MAGI1, Membrane-associated guanylate kinase, WW and PDZ domain-containing protein 1, Homo sapiens (entries 1 to 161 of 322)

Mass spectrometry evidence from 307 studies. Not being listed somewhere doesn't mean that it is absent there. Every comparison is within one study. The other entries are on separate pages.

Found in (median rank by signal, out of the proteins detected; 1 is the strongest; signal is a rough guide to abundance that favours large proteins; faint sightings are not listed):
* iPSC-derived cortical neurons; #480 of 5500 (2 studies, 140 to 830)
* mammary xenograft tumor (Homo sapiens with Mus musculus); #980 of 8100 (1 study)
* prefrontal cortex; #1500 of 8500 (1 study)
* SW1990 cells; #1300 of 7000 (1 study)
* choroid plexus organoids; #1300 of 6300 (1 study)
* iPSC-derived neural cells; #1500 of 8300 (1 study)
* embryoid bodies; #1400 of 7200 (1 study)
* LS1034 cells; #1600 of 7900 (1 study)
* embryonic stem cells; #1800 of 7200 (5 studies, 1300 to 3700)
* AsPC-1 cells; #1700 of 6700 (1 study)
* MAST109 cells; #2200 of 8700 (1 study)
* foreskin fibroblasts; #2000 of 7200 (1 study)
* brain organoids (Homo sapiens with Oropouche virus); #1700 of 5200 (1 study)
* Mast97 cells; #2300 of 8700 (1 study)
* valve interstitial cells; #2300 of 7600 (1 study)
* HFFF-TERT fibroblasts (Homo sapiens with Human betaherpesvirus 5); #2500 of 7800 (1 study)
* motor cortex; #1500 of 3000 (1 study)
* white matter; #2300 of 6900 (1 study)
* Flp-In 293 cells; #2500 of 7700 (1 study)
* dermal microvascular endothelial cells; #2300 of 6500 (1 study)
* anterior lens capsule; #2100 of 5500 (1 study)
* iPSC-derived neuronal cells; #2500 of 7600 (1 study)
* T-REx-293 cells; #2700 of 8900 (1 study)
* cardiac organoids; #2100 of 5200 (2 studies, 1600 to 2600)
* KCNR cells; #2800 of 8700 (1 study)
* Hs 578T cells; #2200 of 5500 (1 study)
* MDA-MB-468 cells; #3200 of 11000 (1 study)
* skin fibroblasts; #2500 of 6800 (2 studies, 2200 to 2800)
* stem cell-derived cerebral organoids; #2300 of 5600 (1 study)
* induced neurons; #2800 of 7800 (2 studies, 2100 to 3400)
* midbrain organoids; #1600 of 2500 (1 study)
* liver; #2500 of 6000 (3 studies, 410 to 3500)
* cerebral organoids; #2700 of 6800 (5 studies, 1600 to 3400)
* TIG-3 cells; #2600 of 6700 (1 study)
* HFFF2 cells (Homo sapiens with Human betaherpesvirus 5); #2700 of 6800 (1 study)
* cerebral cortex; #2500 of 5600 (3 studies, 1600 to 2500)
* ARPE-19 cells; #2700 of 6600 (2 studies, 2300 to 3100)
* BT-20 cells; #3000 of 8100 (1 study)
* hESC-derived organoids; #2800 of 7200 (1 study)
* soleus muscle; #2600 of 5800 (1 study)
* frontal cortex; #2200 of 4100 (3 studies, 1600 to 2500)
* MDA-MB-231 cells; #2700 of 6200 (12 studies, middle half 2300 to 3900)
* LS174T cells; #2700 of 6000 (1 study)
* neural stem cells; #3200 of 8400 (2 studies, 2200 to 4100)
* HPAC cells; #2700 of 6100 (1 study)
* LM2 cells; #3000 of 7400 (1 study)
* iPSC-derived dopaminergic neurons; #3200 of 8800 (1 study)
* PSN1 cells; #3300 of 8900 (1 study)
* perirhinal cortex; #2500 of 4900 (1 study)
* kidney tubulointerstitium; #2900 of 6800 (1 study)
* LGG275 astrocytoma cells; #2600 of 5300 (1 study)
* induced pluripotent stem cells; #3100 of 7800 (13 studies, middle half 2500 to 3800)
* K562 cells; #2900 of 6500 (12 studies, middle half 1600 to 3500)
* Hep3B2.1-7 cells; #2900 of 6600 (1 study)
* iPSC-derived neurons; #3000 of 6900 (5 studies, 2700 to 4800)
* dorsolateral prefrontal cortex; #1900 of 2800 (1 study)
* SW620 cells; #3100 of 7200 (2 studies, 1700 to 4500)
* pancreatic neuroendocrine neoplasm; #3100 of 7000 (1 study)
* BT-474 cells; #2600 of 4800 (1 study)
* GSC456 glioblastoma stem cells; #3100 of 7000 (1 study)
* differentiated neural progenitor cells; #2900 of 5900 (1 study)
* CA1 region of hippocampus; #2700 of 5300 (1 study)
* frontal lobe; #2000 of 3000 (1 study)
* 451Lu cells; #2400 of 4000 (1 study)
* cancer cell lines; #3200 of 7300 (1 study)
* right atrium; #2800 of 5300 (1 study)
* D283 Med cells; #3800 of 9600 (1 study)
* HEK293 Flp-In cells; #3500 of 8400 (1 study)
* entorhinal cortex; #2700 of 4800 (1 study)
* Ishikawa cells; #3200 of 6800 (1 study)
* HT-29 cells; #3400 of 7500 (3 studies, 840 to 6200)
* HepG2 cells; #3500 of 7400 (14 studies, middle half 2500 to 4100)
* Caco-2 cells; #2900 of 5200 (3 studies, 2800 to 4500)
* Huh7 cells; #4000 of 9800 (3 studies, 3000 to 4400)
* BT-549 cells; #2800 of 4800 (1 study)
* blood outgrowth endothelial cells; #3700 of 8300 (1 study)
* mesenchymal stem cells; #3500 of 7500 (1 study)
* HFFF2 cells; #3300 of 6700 (1 study)
* fibroblasts (Homo sapiens with human cytomegalovirus); #3300 of 6600 (1 study)
* esophagus; #3200 of 6000 (1 study)
* LS180 cells; #4300 of 11000 (1 study)
* dermal fibroblasts; #3200 of 6200 (4 studies, 2700 to 3800)
* cortical organoids; #2900 of 4900 (3 studies, 2700 to 3200)
* left atrium; #3000 of 5300 (1 study)
* 1321N1 cells; #4300 of 11000 (1 study)
* HEK293T cells; #3600 of 7800 (9 studies, middle half 3400 to 4600)
* Jurkat cells; #3700 of 8100 (2 studies, 3600 to 3800)
* PC-3 cells; #3900 of 9000 (1 study)
* VCaP cells; #3500 of 7100 (1 study)
* ovarian tumor; #3600 of 7300 (1 study)
* hippocampus; #2700 of 4200 (3 studies, 1900 to 3400)
* tumor; #3300 of 6200 (1 study)
* SK-MEL-28 cells; #4400 of 11000 (1 study)
* HCT116 cells; #3400 of 6700 (15 studies, middle half 2900 to 3900)
* pancreatic islets; #3200 of 5800 (2 studies, 1700 to 4800)
* coronary artery smooth muscle cells; #2700 of 4000 (1 study)
* pancreas; #3400 of 6200 (1 study)
* liver endothelial cells; #3900 of 8400 (1 study)
* U2OS cells; #3700 of 7400 (5 studies, 3100 to 6200)
* kidney tubular epithelial cells; #4100 of 9200 (1 study)
* melanoma cells; #3800 of 7400 (1 study)
* iPSC-derived astrocytes (Homo sapiens with JC polyomavirus); #3800 of 7600 (1 study)
* brain; #3200 of 5100 (3 studies, 2700 to 3300)
* hepatocytes; #3200 of 5200 (2 studies, 3000 to 3400)
* transplanted colon organoids; #3100 of 4700 (1 study)
* HAP1 cells; #4100 of 8500 (2 studies, 3500 to 4800)
* AGS cells; #3200 of 5200 (2 studies, 3200 to 3300)
* gastric cancer cell lines; #3900 of 7500 (1 study)
* T47D cells; #3400 of 5800 (2 studies, 2500 to 4400)
* SNU-423 cells; #3700 of 6600 (1 study)
* medulloblastoma; #4000 of 7700 (2 studies, 3800 to 4200)
* HEK293T cells (Homo sapiens with Severe acute respiratory syndrome coronavirus 2); #3300 of 5200 (1 study)
* SW480 cells; #4100 of 8200 (4 studies, 2400 to 5000)
* enteroids; #3700 of 6300 (1 study)
* LPS141 cells; #3800 of 6600 (1 study)
* SW1463 cells; #4300 of 8600 (1 study)
* lung endothelial cells; #4300 of 8500 (1 study)
* Caco-2 cells (Homo sapiens with Severe acute respiratory syndrome coronavirus 2); #3300 of 5100 (4 studies, 2800 to 4600)
* liver sinusoidal endothelial cells; #3800 of 6800 (1 study)
* KM12 cells; #3800 of 6700 (1 study)
* RKO cells; #3900 of 7000 (1 study)
* left ventricle; #3700 of 6200 (3 studies, 2900 to 4900)
* colon goblet cells; #3800 of 6800 (1 study)
* temporal cortex; #3400 of 5300 (1 study)
* MEG-01 cells; #4000 of 7400 (1 study)
* articular chondrocytes; #4000 of 7200 (1 study)
* medulloblastoma tumor; #4300 of 8300 (1 study)
* kidney endothelial cells; #4300 of 8500 (1 study)
* EBC-1 cells; #4000 of 7100 (1 study)
* luminal progenitor cells; #3600 of 5800 (1 study)
* MCF7 and T47D cells; #4100 of 7400 (1 study)
* exocrine pancreas; #3900 of 6700 (1 study)
* brain endothelial cells; #4400 of 8500 (1 study)
* MCF7 cells; #4000 of 6900 (7 studies, 710 to 5700)
* SH-SY5Y cells; #4200 of 7500 (9 studies, middle half 3200 to 4400)
* KBM-7 cells; #4200 of 7500 (1 study)
* 1BR3-hTERT cells; #4100 of 7400 (1 study)
* induced hepatocytes; #3700 of 5900 (1 study)
* cardiac endothelial cells; #4500 of 8400 (1 study)
* DLD-1 cells; #4700 of 9300 (2 studies, 3200 to 6200)
* HCCLM3 cells; #3700 of 5800 (1 study)
* hippocampal graft (Homo sapiens with Mus musculus); #4300 of 7600 (1 study)
* endothelial colony forming cells; #4500 of 8300 (1 study)
* 22Rv1 cells; #4200 of 7300 (1 study)
* iPSC-derived cardiomyocytes; #4000 of 6500 (3 studies, 3700 to 4100)
* A549 cells (Homo sapiens with Influenza A virus); #4700 of 8800 (2 studies, 4400 to 5100)
* fibroblasts (Homo sapiens with Human betaherpesvirus 5); #4200 of 6900 (1 study)
* Calu-3 cells (Homo sapiens with Severe acute respiratory syndrome coronavirus 2); #4400 of 7400 (3 studies, 4300 to 4600)
* iPSC-derived midbrain progenitor cells; #4200 of 6700 (1 study)
* HUVEC; #4800 of 8900 (2 studies, 3200 to 6400)
* intestinal organoid monolayers (Homo sapiens with microbial community); #4100 of 6300 (1 study)
* metastatic pancreatic ductal adenocarcinoma tumor; #4300 of 7000 (1 study)
* H441 cells; #4500 of 7700 (2 studies, 4200 to 4900)
* Calu-3 cells; #4500 of 7400 (2 studies, 4400 to 4500)
* fibroblasts (Homo sapiens with Murine respirovirus); #4500 of 7300 (1 study)
* aortic endothelial cells; #4900 of 8600 (1 study)
* fibroblasts; #4500 of 7300 (3 studies, 4500 to 4600)
* iPSC-derived midbrain dopaminergic neurons; #4400 of 6800 (2 studies, 4300 to 4400)
* VL-17A cells; #4200 of 6100 (1 study)
* A549 cells; #5000 of 8600 (2 studies, 4900 to 5100)
* hepatic stellate cells; #4300 of 6400 (1 study)